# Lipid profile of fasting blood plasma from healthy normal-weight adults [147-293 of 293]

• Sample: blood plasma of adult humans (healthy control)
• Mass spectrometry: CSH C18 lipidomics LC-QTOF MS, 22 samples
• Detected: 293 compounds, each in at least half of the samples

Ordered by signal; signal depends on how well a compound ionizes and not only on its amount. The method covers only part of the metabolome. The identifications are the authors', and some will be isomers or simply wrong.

rank,name,detected_in
147,PC P-40:4 or PC O-40:5,22/22
148,PC P-36:2 or PC O-36:3,22/22
149,LPC 16:1,22/22
150,TG 16:1_18:2_18:3,22/22
151,TG 52:6,22/22
152,PE P-36:4 or PE O-36:5,22/22
153,Docosahexaenoic acid,22/22
154,CAR 10:0,22/22
155,Cer 34:1;O2,22/22
156,SM 43:2;O2,22/22
157,TG 18:1_18:1_22:5,22/22
158,SM 36:0;O2,22/22
159,TG 49:3,22/22
160,PC P-36:1 or PC O-36:2,22/22
161,PC P-42:4 or PC O-42:5,22/22
162,CAR 16:0,22/22
163,PC O-40:7,22/22
164,LPC 22:6,22/22
165,TG 44:0,22/22
166,Margaric acid,22/22
167,Cer 42:2,22/22
168,PC 40:8,22/22
169,LPC 14:0,22/22
170,PC 33:0,22/22
171,PC P-38:3 or PC O-38:4,22/22
172,TG 50:5,22/22
173,TG 53:5,22/22
174,PE O-40:7,22/22
175,TG 48:4,22/22
176,PC 37:3,22/22
177,FA 20:1,22/22
178,LPC P-16:0 or LPC O-16:1,20/22
179,PI 34:2,22/22
180,TG 58:10,22/22
181,CAR 10:1,22/22
182,CAR 18:2,22/22
183,CAR 8:0,22/22
184,PC P-44:4 or PC O-44:5,22/22
185,CAR 12:0,21/22
186,TG 56:2,22/22
187,SM 40:0;O2,22/22
188,GlcCer 42:2;O2,22/22
189,Arachidic acid,22/22
190,LPE 18:0,22/22
191,GlcCer 42:1;O2,22/22
192,TG 44:1,22/22
193,SM 39:2;O2,22/22
194,PC 31:0,22/22
195,TG 53:1,22/22
196,PC P-40:5 or PC O-40:6,22/22
197,PC P-34:0 or PC O-34:1,22/22
198,PE O-34:2,22/22
199,DG 34:1,22/22
200,TG 49:0,22/22
201,TG 58:2,21/22
202,SM 34:0,22/22
203,TG 58:6,22/22
204,Palmitoleic acid,22/22
205,DG 34:2,22/22
206,DG 36:4,22/22
207,Lignoceric acid,22/22
208,TG 46:3,22/22
209,CAR 12:1,22/22
210,LPE 18:2,22/22
211,CAR 14:1,22/22
212,DG 36:2,22/22
213,Pentadecanoic acid,22/22
214,SM 38:0;O2,22/22
215,Cer 36:1;O2,22/22
216,PC 38:7,22/22
217,GlcCer 40:1;O2,22/22
218,PC P-38:2 or PC O-38:3,22/22
219,TG 55:3,22/22
220,CAR 14:2,22/22
221,FA 20:2,22/22
222,TG 18:1_18:2_19:1,22/22
223,PC P-42:5 or PC O-42:6,22/22
224,TG 16:0_18:1_22:0,22/22
225,LPE 20:4,22/22
226,TG 42:0,22/22
227,PC O-34:2,22/22
228,PE O-38:5,22/22
229,LPC 20:5,22/22
230,Cer 38:1;O2,22/22
231,TG 55:2,13/22
232,FA 17:1,22/22
233,PE 36:3,22/22
234,DG 38:6,22/22
235,TG 18:1_18:2_22:0,15/22
236,PE P-36:1 or PE O-36:2,22/22
237,PC O-34:0,22/22
238,PC O-44:5 or PC P-44:4,22/22
239,SM 42:0;O2,22/22
240,PE 38:2,22/22
241,Cer 43:1;O2,22/22
242,PC 42:10,22/22
243,GlcCer 41:1;O2,22/22
244,LPE 16:0,22/22
245,SM 32:2;O2,22/22
246,TG 42:1,22/22
247,DG 34:3,21/22
248,LPE 22:6,22/22
249,DG 36:1,22/22
250,TG 51:5,22/22
251,TG 58:4,22/22
252,PE O-40:6 or PE P-40:5,22/22
253,PE O-36:2 or PE P-36:1,22/22
254,TG 44:2,20/22
255,TG 40:0,22/22
256,TG 46:4,18/22
257,DG 38:5,22/22
258,Cer 40:0;O2,22/22
259,Eicosapentaenoic acid,22/22
260,PE O-40:4,22/22
261,Myristoleic acid,22/22
262,SM 43:1;O2,22/22
263,PE O-34:2 or PE P-34:1,22/22
264,Nervonic acid,22/22
265,SM 30:1;O2,22/22
266,Cer 42:0;O2,22/22
267,TG 50:6,21/22
268,Cer 40:2;O2,22/22
269,SM 36:3;O2,22/22
270,Cer 38:1,22/22
271,CAR 18:3,20/22
272,SM 32:0;O2,22/22
273,PC P-40:3 or PC O-40:4,22/22
274,PC 37:2,22/22
275,Behenic acid,22/22
276,DG 36:5,22/22
277,TG 55:1,15/22
278,Cer 39:1;O2,22/22
279,PE O-38:6,22/22
280,PC O-44:6,12/22
281,SM 40:3;O2,22/22
282,GlcCer 14:1;O2/20:0;O,22/22
283,Cerotic acid,22/22
284,TG 60:4,22/22
285,Caprylic acid,22/22
286,PE O-38:3,22/22
287,PE 34:1,22/22
288,SM 44:2;O2,22/22
289,Dihomo-gamma-linolenic acid,22/22
290,TG 42:2,13/22
291,Cer 34:2;O2,22/22
292,Cer 32:1;O2,22/22
293,LPG 18:1,14/22